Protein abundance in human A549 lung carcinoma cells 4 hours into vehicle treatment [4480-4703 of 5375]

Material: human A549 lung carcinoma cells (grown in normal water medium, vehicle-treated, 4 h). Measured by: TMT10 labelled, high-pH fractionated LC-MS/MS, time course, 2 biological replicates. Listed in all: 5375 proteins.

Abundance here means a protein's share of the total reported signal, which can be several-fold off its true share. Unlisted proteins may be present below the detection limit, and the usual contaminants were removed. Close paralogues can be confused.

rank	gene_name	protein	share (ppm)
4480	MRPS18C	Small ribosomal subunit protein bS18m	18
4481	PPP1R37	Protein phosphatase 1 regulatory subunit 37	18
4482	COQ5	2-methoxy-6-polyprenyl-1,4-benzoquinol methylase, mitochondrial	18
4483	NHSL3	NHS-like protein 3	18
4484	GGPS1	Geranylgeranyl pyrophosphate synthase	18
4485	NHEJ1	Non-homologous end-joining factor 1	18
4486	GFM2	Ribosome-releasing factor 2, mitochondrial	18
4487	TMEM19	Transmembrane protein 19	18
4488	RAD51C	DNA repair protein RAD51 homolog 3	18
4489	SPRYD7	SPRY domain-containing protein 7	18
4490	SAMD1	Sterile alpha motif domain-containing protein 1	18
4491	OVCA2	Esterase OVCA2	18
4492	HERC1	Probable E3 ubiquitin-protein ligase HERC1	18
4493	HTRA2	Serine protease HTRA2, mitochondrial	18
4494	NTHL1	Endonuclease III-like protein 1	18
4495	MFSD10	Major facilitator superfamily domain-containing protein 10	18
4496	RNF41	E3 ubiquitin-protein ligase NRDP1	18
4497	Q9Y2S0		18
4498	MED6	Mediator of RNA polymerase II transcription subunit 6	18
4499	NRBF2	Nuclear receptor-binding factor 2	17
4500	DDX59	Probable ATP-dependent RNA helicase DDX59	17
4501	PDCD2	Programmed cell death protein 2	17
4502	TMEM201	Transmembrane protein 201	17
4503	MCL1	Induced myeloid leukemia cell differentiation protein Mcl-1	17
4504	MEN1	Menin	17
4505	TOR3A	Torsin-3A	17
4506	CIC	Protein capicua homolog	17
4507	IFT88	Intraflagellar transport protein 88 homolog	17
4508	CAV2	Caveolin-2	17
4509	CD38	ADP-ribosyl cyclase/cyclic ADP-ribose hydrolase 1	17
4510	TNFRSF10A	Tumor necrosis factor receptor superfamily member 10A	17
4511	GLRX2	Glutaredoxin-2, mitochondrial	17
4512	FOXK2	Forkhead box protein K2	17
4513	TMEM65	Transmembrane protein 65	17
4514	ZNF24	Zinc finger protein 24	17
4515	MTMR6	Phosphatidylinositol-3,5-bisphosphate 3-phosphatase MTMR6	17
4516	BUD23	18S rRNA (guanine-N(7))-methyltransferase	17
4517	YIPF3	Protein YIPF3	17
4518	STX17	Syntaxin-17	17
4519	GTPBP6	Putative GTP-binding protein 6	17
4520	PNMA2	Paraneoplastic antigen Ma2	17
4521	BNIP2	BCL2/adenovirus E1B 19 kDa protein-interacting protein 2	17
4522	STX18	Syntaxin-18	17
4523	GKAP1	G kinase-anchoring protein 1	17
4524	KMT2C	Histone-lysine N-methyltransferase 2C	17
4525	LONP2	Lon protease homolog 2, peroxisomal	17
4526	UROD	Uroporphyrinogen decarboxylase	17
4527	MICAL2	[F-actin]-monooxygenase MICAL2	17
4528	PLCD3	1-phosphatidylinositol 4,5-bisphosphate phosphodiesterase delta-3	17
4529	DESI1	Desumoylating isopeptidase 1	17
4530	TIMM29	Mitochondrial import inner membrane translocase subunit Tim29	17
4531	GIT2	ARF GTPase-activating protein GIT2	17
4532	PIK3R1	Phosphatidylinositol 3-kinase regulatory subunit alpha	17
4533	RNF170	E3 ubiquitin-protein ligase RNF170	17
4534	DECR2	Peroxisomal 2,4-dienoyl-CoA reductase [(3E)-enoyl-CoA-producing]	17
4535	ROMO1	Reactive oxygen species modulator 1	17
4536	PUDP	Pseudouridine-5'-phosphatase	17
4537	MON1B	Vacuolar fusion protein MON1 homolog B	17
4538	BAZ2A	Bromodomain adjacent to zinc finger domain protein 2A	17
4539	CMTR1	Cap-specific mRNA (nucleoside-2'-O-)-methyltransferase 1	16
4540	LHFPL2	LHFPL tetraspan subfamily member 2 protein	16
4541	ISYNA1	Inositol-3-phosphate synthase 1	16
4542	CKMT1A	Creatine kinase U-type, mitochondrial	16
4543	APOO	MICOS complex subunit MIC26	16
4544	PDCL	Phosducin-like protein	16
4545	TMUB2	Transmembrane and ubiquitin-like domain-containing protein 2	16
4546	LGALS8	Galectin-8	16
4547	DNPH1	5-hydroxymethyl-dUMP N-hydrolase	16
4548	HAVCR1	Hepatitis A virus cellular receptor 1	16
4549	C19orf47	Uncharacterized protein C19orf47	16
4550	CWC25	Pre-mRNA-splicing factor CWC25 homolog	16
4551	CCDC127	Coiled-coil domain-containing protein 127	16
4552	CROT	Peroxisomal carnitine O-octanoyltransferase	16
4553	HAUS5	HAUS augmin-like complex subunit 5	16
4554	RAMAC	RNA guanine-N7 methyltransferase activating subunit	16
4555	IFT172	Intraflagellar transport protein 172 homolog	16
4556	ATL1	Atlastin-1	16
4557	SLC35F6	Solute carrier family 35 member F6	16
4558	POGLUT1	Protein O-glucosyltransferase 1	16
4559	FAM169A	Soluble lamin-associated protein of 75 kDa	16
4560	WDR91	WD repeat-containing protein 91	16
4561	SUSD2	Sushi domain-containing protein 2	16
4562	NAV1	Neuron navigator 1	16
4563	VPS51	Vacuolar protein sorting-associated protein 51 homolog	16
4564	DPH6	Diphthine--ammonia ligase	16
4565	ADISSP	Adipose-secreted signaling protein	16
4566	GM2A	Ganglioside GM2 activator	16
4567	CLDND1	Claudin domain-containing protein 1	16
4568	FAM241B	Protein FAM241B	16
4569	PIGO	GPI ethanolamine phosphate transferase 3, catalytic subunit	16
4570	ALDH6A1	Methylmalonate-semialdehyde/malonate-semialdehyde dehydrogenase [acylating], mitochondrial	16
4571	H2AC18/H2AC14/H2AC12/…	Histone H2A type 2-A	16
4572	FAM168A	Protein FAM168A	16
4573	CHMP4A	Charged multivesicular body protein 4a	16
4574	ERG28	Ergosterol biosynthetic protein 28 homolog	16
4575	CDKAL1	Threonylcarbamoyladenosine tRNA methylthiotransferase	16
4576	PPP1R11	E3 ubiquitin-protein ligase PPP1R11	16
4577	ZNF143	Zinc finger protein 143	16
4578	STEAP3	Metalloreductase STEAP3	16
4579	XYLB	Xylulose kinase	16
4580	CTDSPL2	CTD small phosphatase-like protein 2	16
4581	AMD1	S-adenosylmethionine decarboxylase proenzyme	16
4582	STAG1	Cohesin subunit SA-1	16
4583	MAPKAPK3	MAP kinase-activated protein kinase 3	16
4584	PANK4	4'-phosphopantetheine phosphatase	16
4585	PRCP	Lysosomal Pro-X carboxypeptidase	16
4586	RGS20	Regulator of G-protein signaling 20	16
4587	TOM1L1	TOM1-like protein 1	16
4588	EAF1/EAF2	ELL-associated factor 1	15
4589	USP16	Ubiquitin carboxyl-terminal hydrolase 16	15
4590	C1orf122	Uncharacterized protein C1orf122	15
4591	TANC1	Protein TANC1	15
4592	DDAH2	Putative hydrolase DDAH2	15
4593	ORC6	Origin recognition complex subunit 6	15
4594	WRN	Bifunctional 3'-5' exonuclease/ATP-dependent helicase WRN	15
4595	SPIN1	Spindlin-1	15
4596	CROCC	Rootletin	15
4597	RUFY2	RUN and FYVE domain-containing protein 2	15
4598	KCTD9	BTB/POZ domain-containing protein KCTD9	15
4599	RXRB	Retinoic acid receptor RXR-beta	15
4600	TFB1M	Dimethyladenosine transferase 1, mitochondrial	15
4601	TMEM160	Transmembrane protein 160	15
4602	NCDN	Neurochondrin	15
4603	GFER	FAD-linked sulfhydryl oxidase ALR	15
4604	LAMTOR2	Ragulator complex protein LAMTOR2	15
4605	ZFTRAF1	Zinc finger TRAF-type-containing protein 1	15
4606	LGALSL	Galectin-related protein	15
4607	GGA1	ADP-ribosylation factor-binding protein GGA1	15
4608	C1orf174	UPF0688 protein C1orf174	15
4609	TADA3	Transcriptional adapter 3	15
4610	OCLN	Occludin	15
4611	KHNYN	Protein KHNYN	15
4612	HSD17B7	3-keto-steroid reductase/17-beta-hydroxysteroid dehydrogenase 7	15
4613	ACP2	Lysosomal acid phosphatase	15
4614	SKA3	Spindle and kinetochore-associated protein 3	15
4615	TBC1D4	TBC1 domain family member 4	15
4616	ANKRD40	Ankyrin repeat domain-containing protein 40	15
4617	APOBEC3C	DNA dC->dU-editing enzyme APOBEC-3C	15
4618	IFRD2	Interferon-related developmental regulator 2	15
4619	GPATCH1	G patch domain-containing protein 1	15
4620	EPHB4	Ephrin type-B receptor 4	15
4621	AURKB	Aurora kinase B	15
4622	PDZD8	PDZ domain-containing protein 8	15
4623	SHPK	Sedoheptulokinase	15
4624	GALNT14	Polypeptide N-acetylgalactosaminyltransferase 14	15
4625	RNF14	E3 ubiquitin-protein ligase RNF14	15
4626	NKAP	NF-kappa-B-activating protein	15
4627	EMP3	Epithelial membrane protein 3	15
4628	PLP2	Proteolipid protein 2	15
4629	ABCB7	Iron-sulfur clusters transporter ABCB7, mitochondrial	15
4630	SEC24D	Protein transport protein Sec24D	15
4631	TRMT61A	tRNA (adenine(58)-N(1))-methyltransferase catalytic subunit TRMT61A	15
4632	ORAI1	Calcium release-activated calcium channel protein 1	15
4633	NCBP2AS2	Protein NCBP2AS2	15
4634	MARCKSL1	MARCKS-related protein	15
4635	TIMP1	Metalloproteinase inhibitor 1	15
4636	ARSL	Arylsulfatase L	15
4637	YIF1B	Protein YIF1B	15
4638	TEFM	Transcription elongation factor, mitochondrial	15
4639	NSD3	Histone-lysine N-methyltransferase NSD3	15
4640	FYTTD1	UAP56-interacting factor	15
4641	POLD4	DNA polymerase delta subunit 4	15
4642	CBL	E3 ubiquitin-protein ligase CBL	15
4643	WDR83	WD repeat domain-containing protein 83	15
4644	TNIP1	TNFAIP3-interacting protein 1	15
4645	PUS7L	Pseudouridylate synthase PUS7L	15
4646	FADD	FAS-associated death domain protein	15
4647	RBSN	Rabenosyn-5	15
4648	PYGO2	Pygopus homolog 2	15
4649	INTS12	Integrator complex subunit 12	15
4650	L1RE1	LINE-1 retrotransposable element ORF1 protein	15
4651	MALSU1	Mitochondrial assembly of ribosomal large subunit protein 1	15
4652	ZNF512B	Zinc finger protein 512B	15
4653	SIGMAR1	Sigma non-opioid intracellular receptor 1	14
4654	ZFYVE19	Abscission/NoCut checkpoint regulator	14
4655	ALDH1L2	Mitochondrial 10-formyltetrahydrofolate dehydrogenase	14
4656	TSEN2	tRNA-splicing endonuclease subunit Sen2	14
4657	ENDOD1	Endonuclease domain-containing 1 protein	14
4658	CYB5R1	NADH-cytochrome b5 reductase 1	14
4659	HABP4	Intracellular hyaluronan-binding protein 4	14
4660	ATP13A4	Probable cation-transporting ATPase 13A4	14
4661	ITSN1	Intersectin-1	14
4662	CBX4	E3 SUMO-protein ligase CBX4	14
4663	ATG16L1	Autophagy-related protein 16-1	14
4664	EIF4A2	Eukaryotic initiation factor 4A-II	14
4665	SPOUT1	28S rRNA (uridine-N(3))-methyltransferase	14
4666	TTC31	Tetratricopeptide repeat protein 31	14
4667	SETX	Probable helicase senataxin	14
4668	BSDC1	BSD domain-containing protein 1	14
4669	HRAS	GTPase HRas	14
4670	CCNY	Cyclin-Y	14
4671	DPP8	Dipeptidyl peptidase 8	14
4672	NME3	Nucleoside diphosphate kinase 3	14
4673	MT-ND2/TXK	NADH-ubiquinone oxidoreductase chain 2	14
4674	NRP1	Neuropilin-1	14
4675	MPLKIP	M-phase-specific PLK1-interacting protein	14
4676	KAT7	Histone acetyltransferase KAT7	14
4677	TOR1A	Torsin-1A	14
4678	SENP1	Sentrin-specific protease 1	14
4679	GTSE1	G2 and S phase-expressed protein 1	14
4680	FAM120C	Constitutive coactivator of PPAR-gamma-like protein 2	14
4681	TAF12	Transcription initiation factor TFIID subunit 12	14
4682	PLEKHA3	Pleckstrin homology domain-containing family A member 3	14
4683	CEP20	Centrosomal protein 20	14
4684	HLA-C	HLA class I histocompatibility antigen, C alpha chain	14
4685	RIGI	Antiviral innate immune response receptor RIG-I	14
4686	ABI2	Abl interactor 2	14
4687	CKS2	Cyclin-dependent kinases regulatory subunit 2	14
4688	MED10	Mediator of RNA polymerase II transcription subunit 10	14
4689	GPX2	Glutathione peroxidase 2	14
4690	H7C417	CRAL-TRIO domain-containing protein	14
4691	SVIP	Small VCP/p97-interacting protein	14
4692	SH3BP4	SH3 domain-binding protein 4	14
4693	RARS2	Probable arginine--tRNA ligase, mitochondrial	14
4694	NPEPL1	Probable aminopeptidase NPEPL1	14
4695	TSPAN15	Tetraspanin-15	14
4696	ISOC2	Isochorismatase domain-containing protein 2	14
4697	GPX8	Probable glutathione peroxidase 8	14
4698	SLBP	Histone RNA hairpin-binding protein	14
4699	CNNM1	Metal transporter CNNM1	14
4700	GABRA5	Gamma-aminobutyric acid receptor subunit alpha-5	14
4701	NANP	N-acylneuraminate-9-phosphatase	14
4702	FAS	Tumor necrosis factor receptor superfamily member 6	14
4703	CYBC1	Cytochrome b-245 chaperone 1	14